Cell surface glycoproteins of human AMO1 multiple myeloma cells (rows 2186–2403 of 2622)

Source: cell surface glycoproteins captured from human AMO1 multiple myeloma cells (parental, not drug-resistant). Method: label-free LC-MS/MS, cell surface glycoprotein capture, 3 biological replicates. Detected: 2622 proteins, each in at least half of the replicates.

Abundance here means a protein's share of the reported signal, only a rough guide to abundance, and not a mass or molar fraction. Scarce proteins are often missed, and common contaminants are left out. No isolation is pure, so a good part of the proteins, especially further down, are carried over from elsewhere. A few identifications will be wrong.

ER degradation-enhancing alpha-mannosidase-like protein 1 (EDEM1): 14 ppm, annotated in: endoplasmic reticulum; 3-hydroxyisobutyrate dehydrogenase, mitochondrial (HIBADH): 14 ppm, annotated in: mitochondrion; DNA polymerase delta subunit 2 (POLD2): 14 ppm, annotated in: nucleus; Transcription elongation factor SPT6 (SUPT6H): 14 ppm, annotated in: nucleus; Integrator complex subunit 2 (INTS2): 14 ppm, annotated in: nucleus and cytoplasm; Leukocyte receptor cluster member 8 (LENG8): 14 ppm; RNA polymerase-associated protein RTF1 homolog (RTF1): 14 ppm, annotated in: nucleus and nucleoplasm; Syntaxin-binding protein 2 (STXBP2): 14 ppm; Malonate--CoA ligase ACSF3, mitochondrial (ACSF3): 14 ppm, annotated in: mitochondrion; Splicing factor 45 (RBM17): 14 ppm, annotated in: nucleus; Phosphatidylserine lipase ABHD16A (ABHD16A): 14 ppm, annotated in: membrane.
Inhibin beta E chain (INHBE): 14 ppm, annotated in: secreted; A-kinase anchor protein 1, mitochondrial (AKAP1): 14 ppm, annotated in: mitochondrion; PH-interacting protein (PHIP): 14 ppm, annotated in: nucleus; Zinc finger protein ubi-d4 (DPF2): 14 ppm, annotated in: nucleus and cytoplasm; Oxidized purine nucleoside triphosphate hydrolase (NUDT1): 14 ppm, annotated in: cytoplasm and cytosol; Gamma-glutamyl hydrolase (GGH): 14 ppm, annotated in: secreted and extracellular space; Plastin-2 (LCP1): 14 ppm, annotated in: cytoplasm and cytoskeleton; Chromosome-associated kinesin KIF4A (KIF4A/KIF4B): 14 ppm, annotated in: nucleus and cytoplasm; Histone deacetylase 2 (HDAC2): 14 ppm, annotated in: nucleus and cytoplasm; Zinc finger CCCH domain-containing protein 15 (ZC3H15): 14 ppm, annotated in: cytoplasm and nucleus; Heme A synthase COX15 (COX15): 14 ppm, annotated in: mitochondrion.
S-phase kinase-associated protein 1 (SKP1): 13 ppm; Exopolyphosphatase PRUNE1 (PRUNE1): 13 ppm, annotated in: cytoplasm and nucleus; Mediator of DNA damage checkpoint protein 1 (MDC1): 13 ppm, annotated in: nucleus and chromosome; Sodium/hydrogen exchanger 9 (SLC9A9): 13 ppm, annotated in: late endosome membrane and early endosome membrane; Transcriptional regulator ATRX (ATRX): 13 ppm, annotated in: nucleus and chromosome; Glycoprotein endo-alpha-1,2-mannosidase (MANEA): 13 ppm, annotated in: Golgi; Ragulator complex protein LAMTOR3 (LAMTOR3): 13 ppm, annotated in: late endosome membrane; ATP-binding cassette sub-family C member 5 (ABCC5): 13 ppm, annotated in: basolateral cell membrane and Golgi; Zinc finger protein with KRAB and SCAN domains 8 (ZKSCAN8): 13 ppm, annotated in: nucleus; Stress-induced-phosphoprotein 1 (STIP1): 13 ppm, annotated in: cytoplasm and nucleus; Ribosomal RNA-processing protein 8 (RRP8): 13 ppm, annotated in: nucleus and nucleolus.
Histone-lysine N-methyltransferase 2A (KMT2A): 13 ppm, annotated in: nucleus; Protoporphyrinogen oxidase (PPOX): 13 ppm, annotated in: mitochondrion; SRSF protein kinase 1 (SRPK1): 13 ppm, annotated in: cytoplasm and nucleus; Dehydrogenase/reductase SDR family member 7B (DHRS7B): 13 ppm, annotated in: endoplasmic reticulum; Thiosulfate sulfurtransferase (TST): 13 ppm, annotated in: mitochondrion; YLP motif-containing protein 1 (YLPM1): 13 ppm, annotated in: nucleus; UDP-N-acetylhexosamine pyrophosphorylase (UAP1): 13 ppm, annotated in: cytoplasm and cytosol; E3 ubiquitin-protein ligase KCMF1 (KCMF1): 13 ppm, annotated in: cytoplasm and late endosome; U4/U6 small nuclear ribonucleoprotein Prp3 (PRPF3): 13 ppm, annotated in: nucleus; Protein-L-isoaspartate O-methyltransferase domain-containing protein 2 (PCMTD2): 13 ppm, annotated in: cytoplasm; GPI ethanolamine phosphate transferase 3, catalytic subunit (PIGO): 13 ppm, annotated in: endoplasmic reticulum.
Zinc finger CCHC domain-containing protein 8 (ZCCHC8): 13 ppm, annotated in: nucleus and nucleoplasm; Serine/threonine-protein kinase ATR (ATR): 13 ppm, annotated in: nucleus and chromosome; Rab-like protein 6 (RABL6): 13 ppm, annotated in: cytoplasm and nucleus; RNA-binding protein 10 (RBM10): 13 ppm, annotated in: nucleus; Sulfotransferase 1A4 (SULT1A4/SULT1A3): 13 ppm, annotated in: cytoplasm; Tumor susceptibility gene 101 protein (TSG101): 13 ppm, annotated in: cytoplasm and early endosome membrane; Dual specificity mitogen-activated protein kinase kinase 4 (MAP2K4): 13 ppm, annotated in: cytoplasm and nucleus; Ribosome biogenesis protein WDR12 (WDR12): 13 ppm, annotated in: nucleus and nucleolus; Transmembrane protein 205 (TMEM205): 13 ppm, annotated in: membrane; Golgin subfamily B member 1 (GOLGB1): 13 ppm, annotated in: Golgi; Beta-glucuronidase (GUSB): 13 ppm, annotated in: lysosome.
Isobutyryl-CoA dehydrogenase, mitochondrial (ACAD8): 13 ppm, annotated in: mitochondrion; Phospholipid phosphatase 1 (PLPP1): 13 ppm, annotated in: cell membrane and apical cell membrane; Phosphatidylinositol 3-kinase catalytic subunit type 3 (PIK3C3): 13 ppm, annotated in: midbody and late endosome; Putative protein-lysine deacylase ABHD14B (ABHD14B): 13 ppm, annotated in: cytoplasm and nucleus; Dymeclin (DYM): 13 ppm, annotated in: cytoplasm and Golgi; Thioredoxin-interacting protein (TXNIP): 13 ppm, annotated in: cytoplasm and nucleus; Interferon gamma receptor 1 (IFNGR1): 13 ppm, annotated in: cell membrane; Inositol 1,4,5-trisphosphate-gated calcium channel ITPR2 (ITPR2): 13 ppm, annotated in: endoplasmic reticulum and cytoplasmic vesicle; Zinc finger C3HC-type protein 1 (ZC3HC1): 13 ppm, annotated in: nucleus; CCR4-NOT transcription complex subunit 11 (CNOT11): 13 ppm, annotated in: cytoplasm and nucleus; Ribosome biogenesis protein BRX1 homolog (BRIX1): 12 ppm, annotated in: nucleus and nucleolus.
Beta-1,4-mannosyl-glycoprotein 4-beta-N-acetylglucosaminyltransferase (MGAT3): 12 ppm, annotated in: Golgi; S-adenosyl-L-methionine-dependent tRNA 4-demethylwyosine synthase TYW1 (TYW1): 12 ppm; UDP-galactose translocator (SLC35A2): 12 ppm, annotated in: endoplasmic reticulum and Golgi; Dol-P-Man:Man(5)GlcNAc(2)-PP-Dol alpha-1,3-mannosyltransferase (ALG3): 12 ppm, annotated in: endoplasmic reticulum; Nucleoside diphosphate kinase 3 (NME3): 12 ppm, annotated in: mitochondrion and cytoplasm; Transmembrane 7 superfamily member 3 (TM7SF3): 12 ppm, annotated in: cell membrane; Macoilin (MACO1): 12 ppm, annotated in: nucleus and cell projection; Thioredoxin-related transmembrane protein 2 (TMX2): 12 ppm, annotated in: endoplasmic reticulum and mitochondrion; GrpE protein homolog 1, mitochondrial (GRPEL1): 12 ppm, annotated in: mitochondrion; Pre-mRNA-splicing factor ATP-dependent RNA helicase DHX16 (DHX16): 12 ppm, annotated in: nucleus and nucleoplasm; Pre-mRNA-processing factor 39 (PRPF39): 12 ppm, annotated in: nucleus.
Vacuolar protein sorting-associated protein 11 homolog (VPS11): 12 ppm, annotated in: endosome and late endosome membrane; Leucine-rich repeat and fibronectin type III domain-containing protein 1 (LRFN1): 12 ppm, annotated in: membrane and synapse; E3 ubiquitin-protein ligase RBBP6 (RBBP6): 12 ppm, annotated in: nucleus and nucleolus; DAZ-associated protein 1 (DAZAP1): 12 ppm, annotated in: cytoplasm and nucleus; Mitochondrial potassium channel ATP-binding subunit (ABCB8): 12 ppm, annotated in: mitochondrion; Sacsin (SACS): 12 ppm, annotated in: cytoplasm; NADPH--cytochrome P450 reductase (POR): 12 ppm, annotated in: endoplasmic reticulum; Prenylcysteine oxidase 1-like (PCYOX1L): 12 ppm, annotated in: secreted; Lysophosphatidylserine lipase ABHD12 (ABHD12): 12 ppm, annotated in: endoplasmic reticulum; Testis-expressed protein 264 (TEX264): 12 ppm, annotated in: endoplasmic reticulum and cytoplasmic vesicle; Glutathione S-transferase LANCL1 (LANCL1): 12 ppm, annotated in: cytoplasm and cell membrane.
Methyl-CpG-binding domain protein 1 (MBD1): 12 ppm, annotated in: nucleus and chromosome; WD repeat-containing protein 3 (WDR3): 12 ppm, annotated in: nucleus and nucleolus; Lymphocyte-specific protein 1 (LSP1): 12 ppm, annotated in: cell membrane; Mucin-1 (MUC1): 12 ppm, annotated in: apical cell membrane and secreted; Conserved oligomeric Golgi complex subunit 6 (COG6): 12 ppm, annotated in: Golgi; Stearoyl-CoA desaturase 5 (SCD5): 12 ppm, annotated in: endoplasmic reticulum; Calponin-2 (CNN2): 12 ppm; E3 ubiquitin-protein ligase TRIM56 (TRIM56): 12 ppm, annotated in: cytoplasm; Polycomb complex protein BMI-1 (BMI1/PCGF2): 12 ppm, annotated in: nucleus and cytoplasm; Histone lysine demethylase PHF8 (PHF8): 12 ppm, annotated in: nucleus and nucleolus; Ubiquinone biosynthesis protein COQ9, mitochondrial (COQ9): 12 ppm, annotated in: mitochondrion.
Multifunctional procollagen lysine hydroxylase and glycosyltransferase LH3 (PLOD3): 12 ppm, annotated in: rough endoplasmic reticulum and endoplasmic reticulum; TELO2-interacting protein 2 (TTI2): 12 ppm; Volume-regulated anion channel subunit LRRC8B (LRRC8B): 12 ppm, annotated in: cell membrane and endoplasmic reticulum; S-adenosylhomocysteine hydrolase-like protein 1 (AHCYL1): 12 ppm, annotated in: endoplasmic reticulum and cytoplasm; Ras-related protein Rab-43 (RAB43): 11 ppm, annotated in: cytoplasmic vesicle and phagosome; V-type proton ATPase 116 kDa subunit a 2 (ATP6V0A2): 11 ppm, annotated in: cell membrane and endosome membrane; Translation factor GUF1, mitochondrial (GUF1): 11 ppm, annotated in: mitochondrion; FAD-dependent oxidoreductase domain-containing protein 1 (FOXRED1): 11 ppm, annotated in: mitochondrion; Protein FAM162A (FAM162A): 11 ppm, annotated in: mitochondrion; FERM, ARHGEF and pleckstrin domain-containing protein 2 (FARP2): 11 ppm; Thioredoxin domain-containing protein 12 (TXNDC12): 11 ppm, annotated in: endoplasmic reticulum.
Beta-galactosidase (GLB1): 11 ppm, annotated in: lysosome and cytoplasm; 5-cytosine rRNA methyltransferase NSUN4 (NSUN4): 11 ppm, annotated in: mitochondrion; Sorcin (SRI): 11 ppm, annotated in: cytoplasm and sarcoplasmic reticulum membrane; Acyl-coenzyme A thioesterase 13 (ACOT13): 11 ppm, annotated in: cytoplasm and cytosol; LIM domain-containing protein 1 (LIMD1): 11 ppm, annotated in: cytoplasm and nucleus; COP9 signalosome complex subunit 5 (COPS5): 11 ppm, annotated in: cytoplasm and cytosol; Myeloid differentiation primary response protein MyD88 (MYD88): 11 ppm, annotated in: cytoplasm and nucleus; N-terminal kinase-like protein (SCYL1): 11 ppm, annotated in: cytoplasm and cytoskeleton; Attractin (ATRN): 11 ppm, annotated in: cell membrane and secreted; Xaa-Pro aminopeptidase 1 (XPNPEP1): 11 ppm, annotated in: cytoplasm and cytosol; Protein O-GlcNAcase (OGA): 11 ppm, annotated in: nucleus and cytoplasm.
Raftlin (RFTN1): 11 ppm, annotated in: cell membrane and cytoplasm; Importin subunit alpha-7 (KPNA6/KPNA5): 11 ppm; C-myc promoter-binding protein (DENND4A): 11 ppm, annotated in: nucleus; Large ribosomal subunit protein bL12m (MRPL12): 11 ppm, annotated in: mitochondrion; Syndetin (VPS50): 11 ppm, annotated in: recycling endosome and membrane; Serine/threonine-protein kinase MARK2 (MARK2): 11 ppm, annotated in: cell membrane and cytoplasm; Solute carrier family 25 member 32 (SLC25A32): 11 ppm, annotated in: mitochondrion; Ras-related protein Rab-5A (RAB5A): 11 ppm, annotated in: cell membrane and early endosome membrane; Tumor necrosis factor receptor superfamily member 10B (TNFRSF10B): 11 ppm, annotated in: membrane; Ras GTPase-activating protein 3 (RASA3): 11 ppm, annotated in: cell membrane; Tumor necrosis factor alpha-induced protein 3 (TNFAIP3): 11 ppm, annotated in: cytoplasm and nucleus.
RNA-binding motif protein, X-linked 2 (RBMX2): 11 ppm, annotated in: nucleus; E3 ubiquitin-protein ligase AMFR (AMFR): 11 ppm, annotated in: endoplasmic reticulum; BRISC and BRCA1-A complex member 1 (BABAM1): 11 ppm, annotated in: cytoplasm and nucleus; Far upstream element-binding protein 1 (FUBP1): 11 ppm, annotated in: nucleus; 5'-AMP-activated protein kinase subunit gamma-1 (PRKAG1): 11 ppm; UDP-N-acetylglucosamine--peptide N-acetylglucosaminyltransferase 110 kDa subunit (OGT): 11 ppm, annotated in: nucleus and cytoplasm; Large ribosomal subunit protein bL17m (MRPL17): 11 ppm, annotated in: mitochondrion; ATPase GET3 (GET3): 11 ppm, annotated in: cytoplasm and endoplasmic reticulum; Methylmalonyl-CoA mutase, mitochondrial (MMUT): 11 ppm, annotated in: mitochondrion and cytoplasm; Ras-related protein Ral-A (RALA): 11 ppm, annotated in: cell membrane and cleavage furrow; Sodium/hydrogen exchanger 7 (SLC9A7): 11 ppm, annotated in: Golgi and recycling endosome membrane.
Prolyl 3-hydroxylase 1 (P3H1): 11 ppm, annotated in: endoplasmic reticulum and secreted; 5'-3' exonuclease PLD3 (PLD3): 11 ppm, annotated in: endoplasmic reticulum and lysosome; Suppressor of SWI4 1 homolog (PPAN): 11 ppm, annotated in: nucleus and nucleolus; RNA-binding protein 4 (RBM4/RBM4B): 11 ppm, annotated in: nucleus and nucleolus; Protein NipSnap homolog 2 (NIPSNAP2): 11 ppm, annotated in: mitochondrion; Calcium release-activated calcium channel protein 1 (ORAI1): 11 ppm, annotated in: cell membrane and basolateral cell membrane; Protein PRRC2C (PRRC2C): 11 ppm, annotated in: cytoplasm and stress granule; Protein FRG1 (FRG1): 11 ppm, annotated in: nucleus and cajal body; CapZ-interacting protein (RCSD1): 11 ppm; A-kinase anchor protein 9 (AKAP9): 10 ppm, annotated in: Golgi and cytoplasm; Transcription elongation factor SPT4 (SUPT4H1): 10 ppm, annotated in: nucleus.
Major facilitator superfamily domain-containing protein 6 (MFSD6): 10 ppm, annotated in: membrane; Golgi phosphoprotein 3 (GOLPH3): 10 ppm, annotated in: Golgi and mitochondrion; Neurogenic locus notch homolog protein 2 (NOTCH2): 10 ppm, annotated in: cell membrane and nucleus; Hydroxysteroid dehydrogenase-like protein 2 (HSDL2): 10 ppm, annotated in: peroxisome and mitochondrion; Mediator of RNA polymerase II transcription subunit 14 (MED14): 10 ppm, annotated in: nucleus; Importin subunit alpha-5 (KPNA1): 10 ppm, annotated in: cytoplasm and nucleus; DNA methyltransferase 1-associated protein 1 (DMAP1): 10 ppm, annotated in: nucleus and cytoplasm; Splicing factor, suppressor of white-apricot homolog (SFSWAP): 10 ppm, annotated in: nucleus; Beta-2-syntrophin (SNTB2): 10 ppm, annotated in: membrane and cytoplasmic vesicle; Mitochondrial import receptor subunit TOM40B (TOMM40L): 10 ppm, annotated in: mitochondrion; Heat shock 70 kDa protein 4 (HSPA4): 10 ppm, annotated in: cytoplasm.
Zinc finger and BTB domain-containing protein 21 (ZBTB21): 10 ppm, annotated in: nucleus; Peroxisomal 2,4-dienoyl-CoA reductase [(3E)-enoyl-CoA-producing] (DECR2): 10 ppm, annotated in: peroxisome; Melanoma-associated antigen 1 (MAGEA1): 10 ppm, annotated in: cytoplasm and nucleus; Unconventional myosin-Va (MYO5A): 10 ppm; Rab GTPase-activating protein 1 (RABGAP1): 10 ppm, annotated in: cytoplasm and cytosol; ER degradation-enhancing alpha-mannosidase-like protein 2 (EDEM2): 10 ppm, annotated in: endoplasmic reticulum; Regulator of nonsense transcripts 2 (UPF2): 10 ppm, annotated in: cytoplasm and perinuclear region; WD repeat-containing protein 70 (WDR70): 10 ppm; Derlin-3 (DERL3): 10 ppm, annotated in: endoplasmic reticulum; Protein jagged-1 (JAG1): 10 ppm, annotated in: membrane and cell membrane; Ras-related protein Rab-18 (RAB18): 9.9 ppm, annotated in: endoplasmic reticulum and Golgi.
Glutathione S-transferase P (GSTP1): 9.9 ppm, annotated in: cytoplasm and mitochondrion; Ras-related protein Rap-2b (RAP2B/RAP2A): 9.9 ppm, annotated in: recycling endosome membrane; Anaphase-promoting complex subunit 1 (ANAPC1): 9.9 ppm; NADH dehydrogenase [ubiquinone] 1 beta subcomplex subunit 6 (NDUFB6): 9.8 ppm, annotated in: mitochondrion; Solute carrier family 38 member 10 (SLC38A10): 9.8 ppm, annotated in: membrane; Vacuolar protein sorting-associated protein 8 homolog (VPS8): 9.8 ppm, annotated in: early endosome; Cysteine and histidine-rich domain-containing protein 1 (CHORDC1): 9.8 ppm; Splicing factor 3B subunit 4 (SF3B4): 9.8 ppm, annotated in: nucleus; Serine--tRNA ligase, cytoplasmic (SARS1): 9.8 ppm, annotated in: cytoplasm and nucleus; Proteasome subunit beta type-5 (PSMB5): 9.8 ppm, annotated in: cytoplasm and nucleus; Integrator complex subunit 13 (INTS13): 9.7 ppm, annotated in: nucleus and cytoplasm.
Nucleoside diphosphate kinase B (NME2/NME2P1): 9.7 ppm, annotated in: cytoplasm and cell projection; Vacuolar protein-sorting-associated protein 36 (VPS36): 9.7 ppm, annotated in: cytoplasm and endosome; ORM1-like protein 3 (ORMDL3): 9.7 ppm, annotated in: endoplasmic reticulum; tRNA (guanine(27)-N(2))-dimethyltransferase (TRMT1L): 9.7 ppm, annotated in: nucleus and nucleolus; Guanine nucleotide-binding protein G(I)/G(S)/G(O) subunit gamma-7 (GNG7): 9.7 ppm, annotated in: cell membrane; Protein SDA1 homolog (SDAD1): 9.6 ppm, annotated in: nucleus and nucleolus; Amidophosphoribosyltransferase (PPAT): 9.6 ppm; Melanoma-associated antigen 10 (MAGEA10): 9.6 ppm, annotated in: nucleus; DNA mismatch repair protein Msh3 (MSH3): 9.6 ppm; Armadillo repeat-containing X-linked protein 3 (ARMCX3): 9.6 ppm, annotated in: mitochondrion and cytoplasm; CCA tRNA nucleotidyltransferase 1, mitochondrial (TRNT1): 9.5 ppm, annotated in: mitochondrion and cytoplasm.
Isocitrate dehydrogenase [NADP] cytoplasmic (IDH1): 9.5 ppm, annotated in: cytoplasm and cytosol; TBC1 domain family member 10B (TBC1D10B): 9.4 ppm, annotated in: cytoplasm and cell membrane; Tumor necrosis factor receptor superfamily member 10D (TNFRSF10D): 9.4 ppm, annotated in: membrane; Transketolase (TKT): 9.4 ppm; Protein MAK16 homolog (MAK16): 9.4 ppm, annotated in: nucleus and nucleolus; Protein NDRG1 (NDRG1): 9.4 ppm, annotated in: cytoplasm and cytosol; Nucleolar transcription factor 1 (UBTF): 9.4 ppm, annotated in: nucleus and nucleolus; Transcription initiation factor TFIID subunit 1 (TAF1/TAF1L): 9.3 ppm, annotated in: nucleus; Interleukin-12 receptor subunit beta-1 (IL12RB1): 9.2 ppm, annotated in: membrane; Serine/threonine-protein kinase pim-2 (PIM2): 9.2 ppm; Protein TFG (TFG): 9.2 ppm, annotated in: endoplasmic reticulum.
Somatostatin receptor type 3 (SSTR3): 9.2 ppm, annotated in: cell membrane; Neural cell adhesion molecule 2 (NCAM2): 9.2 ppm, annotated in: cell membrane; Ribosomal protein S6 kinase alpha-1 (RPS6KA1): 9.2 ppm, annotated in: nucleus and cytoplasm; Peptidyl-prolyl cis-trans isomerase FKBP2 (FKBP2): 9.2 ppm, annotated in: endoplasmic reticulum; Pannexin-1 (PANX1): 9.2 ppm, annotated in: cell membrane and endoplasmic reticulum; Chromosome transmission fidelity protein 18 homolog (CHTF18): 9.1 ppm, annotated in: nucleus; FH1/FH2 domain-containing protein 1 (FHOD1): 9.1 ppm, annotated in: cytoplasm and cytoskeleton; Small ribosomal subunit protein mS23 (MRPS23): 9.1 ppm, annotated in: mitochondrion; N-alpha-acetyltransferase 16, NatA auxiliary subunit (NAA16): 9.1 ppm.